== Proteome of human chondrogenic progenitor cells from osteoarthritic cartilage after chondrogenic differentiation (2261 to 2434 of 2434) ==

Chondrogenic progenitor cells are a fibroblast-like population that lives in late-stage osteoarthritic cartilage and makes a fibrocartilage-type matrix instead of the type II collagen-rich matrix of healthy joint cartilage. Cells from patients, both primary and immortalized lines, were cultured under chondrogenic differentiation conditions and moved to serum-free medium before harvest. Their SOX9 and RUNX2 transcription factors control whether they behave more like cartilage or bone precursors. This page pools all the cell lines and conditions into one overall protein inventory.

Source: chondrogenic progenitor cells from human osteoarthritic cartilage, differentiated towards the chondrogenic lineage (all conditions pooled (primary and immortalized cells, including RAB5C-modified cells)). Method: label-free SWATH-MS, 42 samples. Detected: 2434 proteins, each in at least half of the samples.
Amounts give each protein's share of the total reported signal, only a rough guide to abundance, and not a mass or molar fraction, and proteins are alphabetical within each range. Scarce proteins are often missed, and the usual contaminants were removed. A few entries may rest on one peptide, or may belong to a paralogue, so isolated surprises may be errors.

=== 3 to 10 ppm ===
ABCF2 (ATP-binding cassette sub-family F member 2); AGAP3 (Arf-GAP with GTPase, ANK repeat and PH domain-containing protein 3); AGO2 (Protein argonaute-2); ALDH5A1 (Succinate-semialdehyde dehydrogenase (EC 1.2.1.24)); ALYREF (THO complex subunit 4); ANKLE2 (Ankyrin repeat and LEM domain-containing protein 2); ANKRD13A (Ankyrin repeat domain-containing protein 13A); ARHGAP12 (ARHGAP12 protein (Rho GTPase-activating protein 12)); ARMC9 (LisH domain-containing protein ARMC9); ATP6V0A1 (V-type proton ATPase subunit a); B4E1Z4 (cDNA FLJ55673, highly similar to Complement factor B); BCCIP (BRCA2 and CDKN1A-interacting protein); CA2 (Carbonic anhydrase 2); CA5B (Carbonic anhydrase 5B, mitochondrial); CACYBP (Calcyclin-binding protein); CCAR2 (Cell cycle and apoptosis regulator protein 2); CCS (Copper chaperone for superoxide dismutase); CLIC3 (Chloride intracellular channel protein 3); CLIP1 (CAP-Gly domain-containing linker protein 1); CLTB (Clathrin light chain B); CLUH (Clustered mitochondria protein homolog); COASY (Bifunctional coenzyme A synthase); COG6 (Conserved oligomeric Golgi complex subunit 6); COL3A1 (Collagen alpha-1(III) chain); COMMD4 (COMM domain-containing protein 4).
CRLF1 (Cytokine receptor-like factor 1); CUL5 (Cullin-5); CYB5R2 (NADH-cytochrome b5 reductase 2); DDB2 (DNA damage-binding protein 2); DDX46 (Probable ATP-dependent RNA helicase DDX46); DGAT1 (Diacylglycerol O-acyltransferase 1); DIAPH2 (Diaphanous homolog 2 (Drosophila), isoform CRA_a (Protein diaphanous homolog 2)); DIS3L2 (DIS3-like exonuclease 2); DNAJC8 (DnaJ homolog subfamily C member 8); DOCK7 (Dedicator of cytokinesis protein 7); DUSP3 (Dual specificity protein phosphatase 3); EARS2 (Probable glutamate--tRNA ligase, mitochondrial); ECM1 (Extracellular matrix protein 1); EDC3 (Enhancer of mRNA-decapping protein 3); ELP2 (Elongator complex protein 2); ERAP2 (Endoplasmic reticulum aminopeptidase 2); ERMP1 (Endoplasmic reticulum metallopeptidase 1); EXOC7 (Exocyst complex component 7 (Exocyst complex component Exo70)); EXOC8 (Exocyst complex component 8); FBXL8 (F-box/LRR-repeat protein 8); FDPS (Farnesyl pyrophosphate synthase); GM2A (Ganglioside GM2 activator); GTPBP1 (GTP-binding protein 1); H3BN98 (40S ribosomal protein S15a); HDDC2 (HD domain-containing protein 2).
HNRNPDL (Heterogeneous nuclear ribonucleoprotein D-like (Heterogeneous nuclear ribonucleoprotein D-like, isoform CRA_b)); I3L3B4 (VKc domain-containing protein); ICMT (Protein-S-isoprenylcysteine O-methyltransferase); IGFBP7 (Insulin-like growth factor-binding protein 7); ILKAP (Integrin-linked kinase-associated serine/threonine phosphatase 2C); KCTD1 (BTB/POZ domain-containing protein KCTD1); LAMB2 (Laminin subunit beta-2); LNPEP (Leucyl-cystinyl aminopeptidase); LOX (Protein-lysine 6-oxidase); LZIC (Protein LZIC); MARVELD1 (MARVEL domain-containing protein 1); MED12 (Mediator of RNA polymerase II transcription subunit 12 (Mediator of RNA polymerase II transcription, subunit 12 homolog (Yeast), isoform CRA_e) (TNRC11 protein)); MELTF (Melanotransferrin); MIOS (GATOR2 complex protein MIOS); MPRIP (Myosin phosphatase Rho-interacting protein); MRPL14 (Large ribosomal subunit protein uL14m); MRPL9 (Large ribosomal subunit protein bL9m); MRPS24 (Small ribosomal subunit protein uS3m); MRPS33 (28S ribosomal protein S33, mitochondrial); MT-CO3 (Cytochrome c oxidase subunit 3); MYD88 (Myeloid differentiation primary response protein MyD88); NACC1 (Nucleus accumbens-associated protein 1); NCBP1 (Nuclear cap-binding protein subunit 1); NCK1 (Cytoplasmic protein NCK1); NDRG3 (NDRG family member 3, isoform CRA_c (Protein NDRG3)).
NDUFB1 (NADH dehydrogenase [ubiquinone] 1 beta subcomplex subunit 1); NUP107 (Nuclear pore complex protein Nup107); NUP214 (Nuclear pore complex protein Nup214); OR5AC2 (Olfactory receptor 5AC2); OSBP (Oxysterol-binding protein 1); OVCA2 (Esterase OVCA2); PAAF1 (Proteasomal ATPase-associated factor 1); PACS1 (Phosphofurin acidic cluster sorting protein 1); PAPOLA (Poly(A) polymerase alpha); PHPT1 (14 kDa phosphohistidine phosphatase); PIK3R4 (Phosphoinositide 3-kinase regulatory subunit 4); PITPNA (Phosphatidylinositol transfer protein alpha isoform); PLEKHF2 (Pleckstrin homology domain-containing family F member 2); POGLUT2 (Protein O-glucosyltransferase 2); PPP3R1 (Calcineurin subunit B type 1); PRKRA (Interferon-inducible double-stranded RNA-dependent protein kinase activator A); PRPF6 (Pre-mRNA-processing factor 6); PTPN11 (Tyrosine-protein phosphatase non-receptor type 11); RAPH1 (Ras association (RalGDS/AF-6) and pleckstrin homology domains 1, isoform CRA_b (Ras-associated and pleckstrin homology domains-containing protein 1)); RBBP5 (Retinoblastoma-binding protein 5); RBFOX2 (RNA-binding protein fox-1 homolog 2); RBM12 (RNA-binding protein 12); RBM14 (RNA-binding protein 14); RECK (Reversion-inducing cysteine-rich protein with Kazal motifs); RFT1 (Protein RFT1 homolog).
RIDA (2-iminobutanoate/2-iminopropanoate deaminase); RPE (Ribulose-phosphate 3-epimerase); RPS6KA4 (Ribosomal protein S6 kinase (EC 2.7.11.1)); RRM1 (Ribonucleoside-diphosphate reductase large subunit); SACS (Sacsin); SARM1 (NAD(+) hydrolase SARM1); SEC62 (Translocation protein SEC62); SELENOS (Selenoprotein S); SHOC2 (Leucine-rich repeat protein SHOC-2); SKP1 (S-phase kinase-associated protein 1); SLC27A4 (Long-chain fatty acid transport protein 4); SLC4A1AP (Kanadaptin); SLC7A5 (Large neutral amino acids transporter small subunit 1); SMAP2 (Stromal membrane-associated protein 2); SRRM1 (Serine/arginine repetitive matrix protein 1); STEAP3 (Metalloreductase STEAP3); STRN3 (Striatin-3); TBC1D8B (TBC1 domain family member 8B); TBCA (Tubulin-specific chaperone A); TBL1XR1 (F-box-like/WD repeat-containing protein TBL1XR1); THYN1 (Thymocyte nuclear protein 1); TMCO3 (Transmembrane and coiled-coil domain-containing protein 3); TMEM30A (Cell cycle control protein 50A); TOR4A (Torsin-4A); TRAF1 (TNF receptor-associated factor 1).
TRAPPC11 (Trafficking protein particle complex subunit 11); TRAPPC12 (Trafficking protein particle complex subunit 12); TRAPPC4 (Trafficking protein particle complex subunit 4); TTC28 (Tetratricopeptide repeat protein 28); TUBG1 (Tubulin gamma-1 chain); UBE3C (Ubiquitin-protein ligase E3C); UBQLN1 (Ubiquilin-1); UFD1 (Ubiquitin recognition factor in ER-associated degradation protein 1); UPP1 (Uridine phosphorylase 1); UROD (Uroporphyrinogen decarboxylase); VAV2 (Guanine nucleotide exchange factor VAV2); VPS16 (Vacuolar protein sorting-associated protein 16 homolog); VPS33B (Vacuolar protein sorting-associated protein 33B); VTA1 (Chromosome 6 open reading frame 55, isoform CRA_b (Vacuolar protein sorting-associated protein VTA1 homolog)); VWA8 (von Willebrand factor A domain-containing protein 8); WDR44 (WD repeat-containing protein 44); XPO4 (Exportin-4); XRN2 (5'-3' exoribonuclease 2).

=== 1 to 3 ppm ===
AKT2 (Non-specific serine/threonine protein kinase (EC 2.7.11.1)); ARHGEF2 (Rho guanine nucleotide exchange factor 2); ATP2B1 (Plasma membrane calcium-transporting ATPase 1); CAVIN2 (Caveolae-associated protein 2); CUL7 (Cullin-7); CYP20A1 (Cytochrome P450 20A1); DCTN5 (Dynactin subunit 5); DLGAP4 (Disks large-associated protein 4); DUSP23 (Dual specificity protein phosphatase 23); EXOG (Nuclease EXOG, mitochondrial); FBL (rRNA 2'-O-methyltransferase fibrillarin); H2BC11 (Histone H2B type 1-J); HSD3B7 (3 beta-hydroxysteroid dehydrogenase type 7); HSPB7 (Heat shock protein beta-7); IMPA1 (Inositol monophosphatase 1); LMNB2 (Lamin-B2); LRCH3 (DISP complex protein LRCH3); MTOR (Serine/threonine-protein kinase mTOR); NAA15 (N-alpha-acetyltransferase 15, NatA auxiliary subunit); NIT2 (Omega-amidase NIT2); NMI (N-myc-interactor); PACSIN2 (Protein kinase C and casein kinase substrate in neurons protein 2); PRXL2C (Peroxiredoxin-like 2C); SPART (Spartin); STAMBP (STAM-binding protein); TBC1D2B (TBC1 domain family member 2B); TNPO2 (Transportin-2); TRIM47 (E3 ubiquitin-protein ligase TRIM47); UBE2I (SUMO-conjugating enzyme UBC9).
VPS18 (Vacuolar protein sorting-associated protein 18 homolog); VPS50 (Syndetin).